Title: Nuclear receptor corepressor 2 (Ncor2), Mus musculus [Q9WU42]

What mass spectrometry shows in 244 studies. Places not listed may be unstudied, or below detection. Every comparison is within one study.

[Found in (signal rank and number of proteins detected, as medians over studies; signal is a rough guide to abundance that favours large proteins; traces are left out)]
- Hepa 1-6 cells — rank 1100 of 7800 (1 study)
- spermatogonia — rank 1100 of 5900 (2 studies, 850 to 1400)
- E0771 cells — rank 1200 of 6000 (1 study)
- spinal cord neural stem cells — rank 1300 of 5400 (1 study)
- MH22a cells — rank 1400 of 6300 (1 study)
- pancreatic cancer cells — rank 1500 of 7100 (1 study)
- posterior presomitic mesoderm — rank 1600 of 7400 (1 study)
- bone marrow inflammatory monocytes — rank 1600 of 6700 (1 study)
- embryo head — rank 1700 of 7400 (1 study)
- somites — rank 1700 of 7500 (1 study)
- B16-F10 cells — rank 1700 of 7400 (1 study)
- anterior presomitic mesoderm — rank 1800 of 7500 (1 study)
- podocytes — rank 1900 of 7400 (1 study)
- spinal cord stem cell cultures — rank 1600 of 4900 (1 study)
- fibroblasts — rank 1800 of 6400 (2 studies, 1700 to 2000)
- activated CD4+ T cells — rank 1600 of 4600 (2 studies, 1300 to 1900)
- kidney tubules — rank 1900 of 6100 (2 studies)
- primary neurons — rank 2500 of 9200 (1 study)
- lung tumor — rank 1800 of 4400 (1 study)
- bone marrow-derived macrophages — rank 2500 of 7800 (3 studies, 2000 to 4800)
- lymph node T cells — rank 2400 of 7000 (1 study)
- retina — rank 2500 of 7300 (3 studies, 1400 to 3600)
- Th2 cells — rank 2400 of 7200 (2 studies, 1800 to 3100)
- blood progenitor cells — rank 2600 of 8300 (1 study)
- B cells — rank 2400 of 6800 (2 studies, 1900 to 2900)
- neural stem cells — rank 2400 of 6500 (2 studies, 2100 to 2700)
- ML-1 cells — rank 2500 of 7000 (1 study)
- glomeruli — rank 3000 of 9700 (1 study)
- activated B cells — rank 2700 of 7800 (2 studies, 2600 to 2800)
- inhibitory forebrain neurons — rank 1900 of 3800 (1 study)
- muscle stem cells — rank 2400 of 5900 (2 studies, 2300 to 2500)
- embryonic fibroblasts — rank 2600 of 6700 (15 studies, middle half 2300 to 3200)
- spleen B cells — rank 2500 of 5900 (2 studies, 2200 to 2700)
- primary myoblasts — rank 2300 of 5000 (2 studies, 1900 to 2800)
- ovary — rank 2700 of 6900 (2 studies, 2200 to 3200)
- dentate gyrus granule cell layer — rank 2000 of 3700 (1 study)
- induced regulatory T cells — rank 2100 of 3800 (1 study)
- Th17 cells — rank 2600 of 6000 (1 study)
- striatum — rank 3200 of 8800 (1 study)
- cortical neurons — rank 2500 of 5500 (3 studies, 1300 to 2600)
- mast cells — rank 2800 of 6600 (1 study)
- C2C12 myotubes — rank 2500 of 5300 (2 studies, 1300 to 3700)
- colon epithelial cells — rank 2900 of 6800 (3 studies, 1900 to 3000)
- forebrain excitatory neurons — rank 2400 of 4700 (1 study)
- head — rank 2600 of 5800 (1 study)
- astrocytes — rank 2900 of 6800 (2 studies, 2200 to 3600)
- T cells — rank 2900 of 6800 (2 studies, 2200 to 3500)
- hepatoma cells — rank 3300 of 8600 (1 study)
- Pfa1 cells — rank 2300 of 4100 (1 study)
- neocortex — rank 2600 of 5100 (1 study)
- embryo — rank 2700 of 5700 (1 study)
- pancreatic epithelial cells — rank 2600 of 5400 (1 study)
- NIH-3T3 cells — rank 2900 of 6200 (4 studies, 2400 to 3400)
- MIN6 cells — rank 3400 of 8300 (1 study)
- naive CD4+ T cells — rank 2400 of 4200 (2 studies, 2300 to 2500)
- skin fibroblasts — rank 2700 of 5400 (1 study)
- pancreas — rank 2700 of 5300 (2 studies, 1200 to 4200)
- Neuro-2a cells — rank 3100 of 6900 (3 studies, 2400 to 3100)
- lung adenocarcinoma cells — rank 2800 of 5500 (1 study)
- CD4+ T cells — rank 3200 of 7100 (5 studies, 2400 to 3600)
- immortalized bone marrow-derived macrophages — rank 2700 of 5100 (3 studies, 2500 to 4300)
- forebrain — rank 3400 of 7600 (1 study)
- microglia — rank 3300 of 7000 (5 studies, 2400 to 5100)
- kidney medullary cells — rank 2500 of 4200 (1 study)
- round spermatids — rank 3300 of 7000 (1 study)
- MutuDC cells — rank 3200 of 6400 (1 study)
- intestinal crypts — rank 2500 of 4100 (1 study)
- pancreatic islets — rank 3400 of 7200 (4 studies, 2900 to 5300)
- pluripotent stem cells — rank 3400 of 7000 (1 study)
- KP-1 cells — rank 2400 of 3600 (1 study)
- kidney — rank 3800 of 8700 (2 studies, 3500 to 4100)
- Ba/F3 cells — rank 2900 of 4900 (1 study)
- hippocampus — rank 3300 of 6300 (6 studies, 1400 to 4100)
- C2C12 cells — rank 3500 of 7200 (1 study)
- thalamus — rank 3900 of 8800 (1 study)
- spleen — rank 3500 of 7200 (4 studies, 1500 to 5000)
- bone marrow monocytes — rank 2700 of 4100 (1 study)
- AML cells — rank 3200 of 5600 (1 study)
- embryonic stem cells — rank 3300 of 6100 (11 studies, middle half 3300 to 3500)
- cortical neurons (Mus musculus with West Nile virus) — rank 3000 of 4800 (1 study)
- peritoneal exudate cells — rank 3000 of 4700 (1 study)
- liver — rank 3600 of 6800 (8 studies, middle half 2600 to 4400)
- cytotoxic T cells — rank 3600 of 6700 (4 studies, 2000 to 4100)
- tenocytes — rank 3400 of 6200 (1 study)
- preCFU-E bone marrow progenitors — rank 3000 of 4400 (1 study)
- bEnd.3 cells — rank 3300 of 5300 (2 studies, 3000 to 3500)
- brain — rank 3700 of 6700 (12 studies, middle half 3000 to 3800)
- neuroblastoma tumor — rank 4100 of 8200 (2 studies)
- CD8+ T cells — rank 3700 of 6800 (8 studies, middle half 2900 to 4000)
- cerebral cortex — rank 3700 of 6800 (5 studies, 3400 to 4800)
- spermatocytes — rank 3800 of 7000 (1 study)
- J774A.1 cells — rank 3500 of 5900 (1 study)
- BMA3.1A7 cells — rank 3400 of 5500 (1 study)
- cortical GFP-negative cells — rank 3200 of 4700 (1 study)
- subcutaneous adipose tissue — rank 4300 of 8700 (1 study)
- visceral adipose tissue — rank 4300 of 8700 (1 study)
- lung — rank 3800 of 6600 (5 studies, 3300 to 4800)
- LLC cells — rank 3400 of 5500 (1 study)
- CGR8 cells — rank 3600 of 6000 (1 study)
- MEF cells — rank 3400 of 5100 (1 study)
- glomerulus — rank 3800 of 6300 (3 studies, 3300 to 3800)
- mIMCD3 cells — rank 3500 of 5500 (1 study)
- testis — rank 4100 of 7200 (5 studies, 1200 to 5600)
- olfactory bulb — rank 3500 of 5200 (2 studies, 2500 to 4500)
- RAW264.7 cells — rank 3800 of 6200 (1 study)
- colon epithelium (Mus musculus with Citrobacter rodentium) — rank 3900 of 6300 (1 study)
- embryonic cerebral cortex — rank 3900 of 6200 (2 studies, 3300 to 4500)
- lung fibroblasts — rank 4200 of 7100 (1 study)
- gastruloids — rank 3700 of 5500 (1 study)
- dorsal root ganglion — rank 4800 of 8800 (2 studies, 4700 to 4800)
- brown adipose tissue — rank 4500 of 7900 (1 study)
- spinal cord — rank 4300 of 6900 (1 study)
- small cell lung cancer cells — rank 4000 of 5700 (1 study)
- gonadal white adipocytes — rank 4600 of 7600 (1 study)
- thymus — rank 4800 of 8000 (1 study)
- cardiac outflow tract — rank 4300 of 6200 (1 study)
- thoracic aorta — rank 5100 of 7900 (1 study)
- IMG microglial cells — rank 5000 of 7800 (2 studies)
- colon — rank 5200 of 8200 (2 studies, 4600 to 5800)
- brain endothelial cells — rank 5000 of 7200 (1 study)
- hippocampal neurons — rank 5400 of 8000 (1 study)
- spinal cord macrophages — rank 5800 of 8400 (1 study)

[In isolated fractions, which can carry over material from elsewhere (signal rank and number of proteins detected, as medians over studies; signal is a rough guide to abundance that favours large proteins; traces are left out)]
- cerebellum, synaptic membranes — rank 140 of 3000 (1 study)
- striatum, synaptic membranes — rank 450 of 3000 (1 study)
- hippocampus, synaptic membranes — rank 570 of 2900 (1 study)
- C2C12 cells, nucleus — rank 900 of 5800 (1 study)
- brain, pericentric heterochromatin — rank 690 of 2800 (1 study)
- forebrain excitatory neurons, nucleus — rank 620 of 2100 (1 study)
- early differentiated embryonic stem cells, chromatin — rank 880 of 4200 (1 study)
- prefrontal cortex, synaptic membranes — rank 750 of 3100 (1 study)
- brain, nucleus — rank 830 of 3100 (1 study)
- embryonic stem cells, chromatin — rank 1400 of 7900 (1 study)
- epiblast stem cells, chromatin — rank 1100 of 4000 (1 study)
- bone marrow, cytoplasm — rank 2200 of 8000 (1 study)

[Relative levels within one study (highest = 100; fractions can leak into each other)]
- microglia 100, cultured microglia 15, BV-2 cells 6

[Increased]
- intestinal epithelial cells isolated from the colon of mice; wild-type Citrobacter rodentium infection vs uninfected: 1.3× (n=2)
- cultured mouse keratinocytes co-cultured with dermal fibroblasts; Foxn1 overexpression vs GFP control, both in normoxia: 1.5×
- livers of adult female mice after 24 h fasting; hepatocyte Tsc1 knockout with RagA GTP vs wild type: 1.5× (n=4)
- sorted male germ cells from mouse testis; early pachytene vs zygotene spermatocytes: 4× (n=3)
- sorted male germ cells from mouse testis; early diplotene vs late pachytene spermatocytes: 2.9× (n=3)
- testis of six-week-old male C57 mice; NHWD870 (4 mg/kg, 3 weeks) vs untreated: 1.4× (n=3)

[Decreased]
- primary B cells from mouse lymph nodes, activated in culture; LPS + IL-4 stimulation vs naive: 1.7× (n=3)
- splenic CD23+ B cells from mice, purified and stimulated in vitro; TLR9 ligand added vs none, in Rock1 knockout B cells stimulated with anti-IgM and anti-CD40: 1.3× (n=4)
- B cells purified from lymph nodes of adult C57BL/6 mice; anti-IgM (40 h) vs naive: 1.5× (n=3)
- mouse Ba/F3 cells expressing FLT3-ITD with the insertion in the juxtamembrane domain; quizartinib (24 h) vs untreated: 3.4× (n=4)
- mouse Ba/F3 cells expressing FLT3-ITD with the insertion in the tyrosine kinase domain; quizartinib (24 h) vs untreated: 1.7× (n=4)
- decellularized extracellular matrix of colon from mice; DSS colitis day 38 vs healthy: 2.4× (n=5)
- mouse E14Tg2a embryonic stem cells; serum/LIF steady state vs 2iL ground state: 2× (n=3)
- mouse E14Tg2a embryonic stem cells; epiblast-like stem cells (72 h) vs 2iL ground state: quantified only in 2iL ground state (n=3)
- mouse E14Tg2a embryonic stem cells; 2iL to serum/LIF for 3 days vs 2iL: quantified only in 2iL ground state (n=3)
- mouse Hepa1-6 hepatoma cells; 6-AN/Cys@ZIF-8 (24 h) vs untreated: 1.7× (n=4)
- immortalized mouse macrophages (wild type); LPS (6 h) vs untreated: 3.5× (n=3)
- kidney of C57BL/6J mice; 4 weeks vs 1 week of age: 3.1× (n=10)
- cultured primary mouse mast cells; IgE, IL-4 and IL-33 vs untreated: 1.6× (n=4)
- mouse embryonic fibroblast (MEF) cells; osmotic stress (sucrose 450 mosm/L, 24 h) vs control medium, both mock transfected: 1.9× (n=5)
- mouse embryonic fibroblast (MEF) cells; osmotic stress (sucrose 450 mosm/L, 24 h) vs control medium, both Bpgm knockdown: 1.7× (n=5)
- neocortex lysate of CD-1 mice; E15.5 vs E14: 1.6× (n=3)
- primary hepatocytes isolated from liver of adult male C57BL/6NTac mice and 2D-cultured vs liver of adult male C57BL/6NTac mice; 24 h 2D culture of primary hepatocytes vs whole liver: 2× (n=8)
- primary myoblasts isolated from mouse gastrocnemius muscle and expanded in culture; ERK inhibitor (24 h) vs DMSO: 3.3× (n=3)
- sorted male germ cells from mouse testis; zygotene vs leptotene spermatocytes: 2.6× (n=3)

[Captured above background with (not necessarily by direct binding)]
- BioID streptavidin pull-downs from cultured mouse cortical neurons; MECP2 BioID pull-down vs luciferase BioID control: 2.5× (n=3)
- streptavidin pull-downs from mouse embryonic stem cells stably expressing BirA* fusion proteins; BirA*-LSD1 pull-down vs BirA*-NLS, before retinoic acid: 8.1× (n=4)
- streptavidin pull-downs from mouse embryonic stem cells stably expressing BirA* fusion proteins; BirA*-LSD1 pull-down vs BirA*-NLS, retinoic acid for 24 h: 11× (n=4)
- streptavidin pull-downs from mouse embryonic stem cells stably expressing BirA* fusion proteins; BirA*-LSD1 pull-down vs BirA*-NLS, retinoic acid for 66 h: 8.8× (n=4)
- anti-GFP pull-downs from nuclear extracts of mouse embryonic stem cells carrying inducible emGFP-RBM15; emGFP-RBM15 pull-down (doxycycline-induced) vs uninduced control pull-down: 3× (n=2)
- streptavidin pull-downs from mouse gastruloids expressing a p300 proximity-labelling fusion; biotin-labelled p300 proximity pull-down vs no-biotin control: 4.4× (n=3)
- immunoprecipitates from liver nuclear extracts of mice; anti-PER2 immunoprecipitation vs IgG control, wild-type extract: 2.1× (n=2)
- immunoprecipitates from liver nuclear extracts of mice; anti-PER2 immunoprecipitation from wild-type vs Per1/2 knockout extract: 2.3× (n=2)
- anti-TBL1XR1 pull-downs from mouse MIN6 insulinoma cells vs anti-FLAG control pull-downs from mouse MIN6 insulinoma cells; anti-TBL1XR1 pull-down vs anti-FLAG control pull-down: 3.9× (n=4)
- streptavidin pull-downs from somatosensory cortex of Tlx3-Cre mice (layer 5 IT neurons); PSD-targeted TurboID vs no TurboID: quantified only in Tlx3 PSD (n=2)
- streptavidin pull-downs from somatosensory cortex of Sim1-Cre mice (layer 5 PT neurons); PSD-targeted TurboID vs no TurboID: quantified only in Sim1 PSD (n=2)

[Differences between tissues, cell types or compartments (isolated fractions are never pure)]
- Mus musculus; kidney vs brain: 1.5× lower (n=2)
- Mus musculus nuclear extract; kidney vs liver, ZT4: 1.7× lower (n=3)
- Mus musculus nuclear extract; lung vs liver, ZT7: 2× lower (n=3)
- mouse neural stem cells; nucleus vs whole cell input: 1.6× higher (n=4)
- mouse neural stem cells; nucleus vs cytosol: 1.7× higher (n=4)

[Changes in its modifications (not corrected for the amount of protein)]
- S1016 phosphorylation (Q9WU42): mouse 3T3-L1 adipocytes differentiated in culture; dexamethasone vs untreated, both unstimulated: 1.6× lower (n=4)
- S1016 phosphorylation (Q9WU42): mouse Ba/F3 pro-B cells expressing JAK2; EPO vs untreated, wild-type JAK2: quantified only in WT EPO (n=4)
- S1016 phosphorylation (Q9WU42): mouse Ba/F3 pro-B cells expressing JAK2; ruxolitinib and EPO vs EPO alone, wild-type JAK2: 1.7× higher (n=4)
- S1023 phosphorylation (Q9WU42): mouse Ba/F3 pro-B cells expressing JAK2; EPO vs untreated, wild-type JAK2: 2.3× higher (n=4)
- S1220 phosphorylation (Q9WU42): Erk1-knockout, Erk2-null mouse embryonic stem cells expressing analogue-sensitive Erk2 Q103A and inducible cRAF-ErT2; 4OHT induction of cRAF-ErT2 (2 h) vs non-induced, both with DMSO: 1.7× lower (n=3)
- S1220 phosphorylation (Q9WU42): quiescent primary lung fibroblasts from mice, grown to confluence in culture; 32 °C vs 37 °C, both in 350 mOsm/l medium: 1.7× higher (n=2)
- S1266 phosphorylation (Q9WU42): ULK1/ULK2 double knockout mouse embryonic fibroblasts; HBSS starvation (1 h) vs fed DMEM, in ULK1-re-expressing cells: 1.6× lower (n=5)
- S1309 phosphorylation (Q9WU42): mouse Ba/F3 pro-B cells expressing JAK2; JAK2 V617F vs wild-type JAK2, both untreated: 1.7× lower (n=4)
- S1309 phosphorylation (Q9WU42): quiescent primary lung fibroblasts from mice, grown to confluence in culture; 450 mOsm/l medium vs 350 mOsm/l control, both at 37 °C: 1.4× lower (n=2)
- S1309 phosphorylation (Q9WU42): quiescent primary lung fibroblasts from mice, grown to confluence in culture; 32 °C vs 37 °C, both in 350 mOsm/l medium: 1.6× higher (n=2)
- S1449 phosphorylation (Q9WU42): quiescent primary lung fibroblasts from mice, grown to confluence in culture; 32 °C vs 37 °C, both in 350 mOsm/l medium: 1.4× higher (n=2)
- S149 phosphorylation (Q9WU42): mouse Ba/F3 pro-B cells expressing JAK2 V617F; MEK inhibitor vs DMSO: 1.8× lower (n=4)
- S149 phosphorylation (Q9WU42): mouse NIH3T3 cell clones stably expressing human Erk1; day 3 vs day 1 after plating, Erk1 R84H: 2× higher (n=3)
- S1509 phosphorylation (Q9WU42): muscle bundles of mice; compound 258 (2 h) vs vehicle (2 h): 2.1× higher (n=5)
- S152 phosphorylation (Q9WU42): mouse Ba/F3 pro-B cells expressing JAK2 V617F; MEK inhibitor vs DMSO: 1.8× lower (n=4)
- S152 phosphorylation (Q9WU42): ULK1/ULK2 double knockout mouse embryonic fibroblasts; HBSS starvation (1 h) vs fed DMEM, in ULK1-re-expressing cells: 1.6× higher (n=5)
- S152 phosphorylation (Q9WU42): mouse NIH3T3 cell clones stably expressing human Erk1; day 3 vs day 1 after plating, Erk1 R84H: 2.1× higher (n=3)
- S1528 phosphorylation (Q9WU42): ULK1/ULK2 double knockout mouse embryonic fibroblasts; HBSS starvation (1 h) vs fed DMEM, in ULK1-re-expressing cells: 1.5× higher (n=5)
- S1528 phosphorylation (Q9WU42): quiescent primary lung fibroblasts from mice, grown to confluence in culture; 450 mOsm/l medium vs 350 mOsm/l control, both at 37 °C: 1.6× lower (n=2)
- S1528 phosphorylation (Q9WU42): quiescent primary lung fibroblasts from mice, grown to confluence in culture; 32 °C vs 37 °C, both in 350 mOsm/l medium: 2.1× higher (n=2)
- S1579 phosphorylation (Q9WU42): 3T3-L1 adipocytes differentiated in culture from fibroblasts; BCNU and auranofin (2 h) vs untreated, both stimulated with insulin: 3.1× higher (n=4)
- S1579 phosphorylation (Q9WU42): mouse 3T3-L1 adipocytes differentiated in culture; insulin (100 nM, 10 min) vs no insulin, in control cells: 2.2× higher (n=6)
- S1579 phosphorylation (Q9WU42): mouse 3T3-L1 adipocytes differentiated in culture; insulin (100 nM, 10 min) vs no insulin, in MPQ-treated cells: 2.2× higher (n=4)
- S1579 phosphorylation (Q9WU42): mouse 3T3-L1 adipocytes differentiated in culture; chronic insulin vs untreated, both insulin-stimulated: 2.9× lower (n=4)
- S1579 phosphorylation (Q9WU42): mouse 3T3-L1 adipocytes differentiated in culture; TNF vs untreated, both insulin-stimulated: 2× lower (n=4)
- S1579 phosphorylation (Q9WU42): mouse 3T3-L1 adipocytes differentiated in culture; antimycin A vs untreated, both insulin-stimulated: 1.6× lower (n=4)
- S1745 phosphorylation (Q9WU42): mouse 3T3-L1 adipocytes differentiated in culture; insulin (100 nM, 10 min) vs no insulin, in control cells: 4× lower (n=6)
- S1745 phosphorylation (Q9WU42): mouse 3T3-L1 adipocytes differentiated in culture; TNF vs untreated, both insulin-stimulated: 2.2× higher (n=4)
- S1746 phosphorylation (Q9WU42): mouse 3T3-L1 adipocytes differentiated in culture; insulin (100 nM, 10 min) vs no insulin, in control cells: 1.6× higher (n=6)
- S1746 phosphorylation (Q9WU42): mouse 3T3-L1 adipocytes differentiated in culture; insulin (100 nM, 10 min) vs no insulin, in MPQ-treated cells: 1.6× higher (n=4)
- S1749 phosphorylation (Q9WU42): mouse 3T3-L1 adipocytes differentiated in culture; insulin (100 nM, 10 min) vs no insulin, in control cells: 1.6× higher (n=6)
- S1749 phosphorylation (Q9WU42): mouse 3T3-L1 adipocytes differentiated in culture; insulin (100 nM, 10 min) vs no insulin, in MPQ-treated cells: 1.6× higher (n=4)
- S1749 phosphorylation (Q9WU42): liver of adult male fasted mice with inducible hepatocyte-specific Lkb1 deletion or Cre-negative Lkb1 flox littermate controls; hepatocyte Lkb1 knockout vs wild type, fasted: quantified only in Lkb1 KO fasted (n=4)
- S1784 phosphorylation (UID94654): mouse IB10 embryonic stem cells; 1 Gy X-rays vs unirradiated, 5 min after irradiation: 1.6× lower (n=6)
- S1816 and/or S1819 phosphorylation (Q9WU42): mouse 3T3-L1 adipocytes differentiated in culture; insulin (100 nM, 10 min) vs no insulin, in control cells: 1.5× higher (n=6)
- S1929 phosphorylation (Q9WU42): mouse Ba/F3 pro-B cells expressing JAK2 V617F; Ybx1 shRNA knockdown vs non-targeting shRNA: 1.9× lower (n=4)
- S2012 phosphorylation (Q9WU42): mouse Ba/F3 cells expressing FLT3-ITD with the insertion in the juxtamembrane domain; quizartinib (24 h) vs untreated: 2.1× lower (n=4)
- S2012 phosphorylation (Q9WU42): mouse NMuMG mammary epithelial cells stably expressing the indicated construct; Fgfr2 lacking exon 18 vs full-length Fgfr2: 1.6× higher (n=4)
- S2015 phosphorylation (Q9WU42): Erk1-knockout, Erk2-null mouse embryonic stem cells expressing analogue-sensitive Erk2 Q103A and inducible cRAF-ErT2; 4OHT induction of cRAF-ErT2 (2 h) vs non-induced, both with DMSO: 1.6× higher (n=3)
- S2016 phosphorylation (Q9WU42): mouse Ba/F3 cells expressing FLT3-ITD with the insertion in the juxtamembrane domain; quizartinib (24 h) vs untreated: 2× lower (n=4)
- S2071 phosphorylation (Q9WU42): mouse 3T3-L1 adipocytes differentiated in culture; insulin (100 nM, 10 min) vs no insulin, in MPQ-treated cells: 2.6× lower (n=4)
- S2152 phosphorylation (Q9WU42): quiescent primary lung fibroblasts from mice, grown to confluence in culture; 32 °C vs 37 °C, both in 350 mOsm/l medium: 1.8× higher (n=2)
- S2161 phosphorylation (Q9WU42): mouse Ba/F3 pro-B cells expressing JAK2 V617F; MEK inhibitor vs DMSO: quantified only in DMSO (n=4)
- S2215 phosphorylation (Q9WU42): quiescent primary lung fibroblasts from mice, grown to confluence in culture; 32 °C vs 37 °C, both in 350 mOsm/l medium: 1.6× higher (n=2)
- S2371 phosphorylation (Q9WU42): mouse Ba/F3 pro-B cells expressing JAK2; ruxolitinib and EPO vs EPO alone, wild-type JAK2: 1.8× higher (n=4)
- S2371 phosphorylation (Q9WU42): mouse NIH3T3 cell clones stably expressing human Erk1; day 3 vs day 1 after plating, Erk1 R84H: 2.1× lower (n=3)
- S2378 phosphorylation (Q9WU42): mouse 3T3-L1 adipocytes differentiated in culture; chronic insulin vs untreated, both insulin-stimulated: 1.6× lower (n=4)
- S2386 phosphorylation (UID23959): mouse IB10 embryonic stem cells; 1 Gy X-rays vs unirradiated, 5 min after irradiation: 1.6× lower (n=6)
- S2410 phosphorylation (Q9WU42): mouse NMuMG mammary epithelial cells stably expressing the indicated construct; full-length Fgfr2 overexpression vs GFP: quantified only in Fgfr2-FL (n=4)
- S2410 phosphorylation (Q9WU42): mouse NMuMG mammary epithelial cells stably expressing the indicated construct; Fgfr2 lacking exon 18 vs full-length Fgfr2: quantified only in Fgfr2-FL (n=4)
- S2469 and/or S2471 phosphorylation (Q9WU42): mouse Ba/F3 pro-B cells expressing JAK2; ruxolitinib and EPO vs EPO alone, wild-type JAK2: 2.6× higher (n=4)
- S2469 and/or S2471 phosphorylation (Q9WU42): mouse Ba/F3 pro-B cells expressing JAK2 V617F; MEK inhibitor vs DMSO: 1.7× higher (n=4)
- S550 phosphorylation (Q9WU42): hippocampus of adult male C57BL/6N mice; pilocarpine-induced status epilepticus vs mock treatment, both 4 h after, diazepam given to both: 1.9× higher (n=4)
- S550 phosphorylation (Q9WU42): hippocampus of adult male C57BL/6N mice; pilocarpine-induced status epilepticus vs mock treatment, both 24 h after, diazepam given to both: 1.7× higher (n=4)
- S57 phosphorylation (Q9WU42): mouse 3T3-L1 adipocytes differentiated in culture; insulin (100 nM, 10 min) vs no insulin, in control cells: 2.5× higher (n=6)
- S57 phosphorylation (Q9WU42): mouse 3T3-L1 adipocytes differentiated in culture; chronic insulin vs untreated, both insulin-stimulated: 2.1× lower (n=4)
- S67 phosphorylation (Q9WU42): mouse 3T3-L1 adipocytes differentiated in culture; insulin (100 nM, 10 min) vs no insulin, in control cells: 9.2× higher (n=6)
- S67 phosphorylation (Q9WU42): mouse 3T3-L1 adipocytes differentiated in culture; insulin (100 nM, 10 min) vs no insulin, in dexamethasone-treated cells: 5.2× higher (n=4)
- S67 phosphorylation (Q9WU42): mouse 3T3-L1 adipocytes differentiated in culture; insulin (100 nM, 10 min) vs no insulin, in MPQ-treated cells: 13× higher (n=4)
- S67 phosphorylation (Q9WU42): mouse 3T3-L1 adipocytes differentiated in culture; insulin (100 nM, 10 min) vs no insulin, in antimycin A-treated cells: 4× higher (n=4); this study has 2 more such comparisons
- S750 phosphorylation (Q9WU42): quiescent primary lung fibroblasts from mice, grown to confluence in culture; 32 °C vs 37 °C, both in 350 mOsm/l medium: 1.4× higher (n=2)
- S750 phosphorylation (Q9WU42): mouse NIH3T3 cell clones stably expressing human Erk1; BVD-523 vs no inhibitor, Erk1 R84S, day 3: 3.1× higher (n=3)
- S914 phosphorylation (Q9WU42): quiescent primary lung fibroblasts from mice, grown to confluence in culture; 32 °C vs 37 °C, both in 350 mOsm/l medium: 1.8× higher (n=2)
- S955 phosphorylation (Q9WU42): quiescent primary lung fibroblasts from mice, grown to confluence in culture; 32 °C vs 37 °C, both in 350 mOsm/l medium: 1.9× higher (n=2)
- T1350 phosphorylation (Q9WU42): quiescent primary lung fibroblasts from mice, grown to confluence in culture; 32 °C vs 37 °C, both in 350 mOsm/l medium: 1.4× higher (n=2)
- T1406 phosphorylation (Q9WU42): mouse Ba/F3 pro-B cells expressing JAK2; JAK2 V617F vs wild-type JAK2, both untreated: 1.7× lower (n=4)
- T1406 phosphorylation (Q9WU42): mouse Ba/F3 pro-B cells expressing JAK2; ruxolitinib and EPO vs EPO alone, wild-type JAK2: 1.5× higher (n=4)
- T1406 phosphorylation (Q9WU42): cortex of 4-6 week-old mice; TrkC D240A;D242A knock-in vs wild type: 1.7× lower (n=4)
- T1536 phosphorylation (Q9WU42): quiescent primary lung fibroblasts from mice, grown to confluence in culture; 32 °C vs 37 °C, both in 350 mOsm/l medium: 1.8× higher (n=2)
- Y1581 phosphorylation (Q9WU42): mouse 3T3-L1 adipocytes differentiated in culture; insulin (100 nM, 10 min) vs no insulin, in control cells: 2.4× higher (n=6)
- Y1581 phosphorylation (Q9WU42): mouse 3T3-L1 adipocytes differentiated in culture; insulin (100 nM, 10 min) vs no insulin, in MPQ-treated cells: 2.4× higher (n=4)
- Y1581 phosphorylation (Q9WU42): mouse 3T3-L1 adipocytes differentiated in culture; chronic insulin vs untreated, both insulin-stimulated: 2.6× lower (n=4)
- Y1581 phosphorylation (Q9WU42): mouse 3T3-L1 adipocytes differentiated in culture; TNF vs untreated, both insulin-stimulated: 2.1× lower (n=4)
- Y1581 phosphorylation (Q9WU42): mouse 3T3-L1 adipocytes differentiated in culture; antimycin A vs untreated, both insulin-stimulated: 1.6× lower (n=4)